PA14_21700 Histidine kinase in Pseudomonas aeruginosa [A0A0H2ZDX6]

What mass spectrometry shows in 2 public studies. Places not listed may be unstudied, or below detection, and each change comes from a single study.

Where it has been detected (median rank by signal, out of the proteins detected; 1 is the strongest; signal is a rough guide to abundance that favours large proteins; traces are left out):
* cultured cells; rank 1800 of 4400 (1 study)

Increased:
* Pseudomonas aeruginosa PA14 cells grown in metal-replete chemically defined medium | 10 µM calprotectin vs untreated | 1.7-fold (n=5)

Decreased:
* Pseudomonas aeruginosa UCBPP-PA14 cells in MOPS minimal medium | nutrient-replete growth vs 48 h nitrogen starvation | 2.8-fold (n=4)